## PLEOSDRAFT_1096284 – TauD domain-containing protein in Pleurotus ostreatus

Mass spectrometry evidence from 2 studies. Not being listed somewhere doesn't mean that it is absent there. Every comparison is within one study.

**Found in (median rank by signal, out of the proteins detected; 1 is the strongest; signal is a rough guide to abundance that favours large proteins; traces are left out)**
  cultured cells  rank 660 of 3500 (2 studies, 340 to 990)

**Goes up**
  Pleurotus ostreatus mycelium grown in submerged culture | xylose only vs glucose only as carbon source | 2.2× (n=2)
  Pleurotus ostreatus mycelium grown in submerged culture | 70% glucose/30% xylose vs glucose only as carbon source | 1.7× (n=2)
  Pleurotus ostreatus mycelium grown in submerged culture | 30% glucose/70% xylose vs glucose only as carbon source | 1.5× (n=2)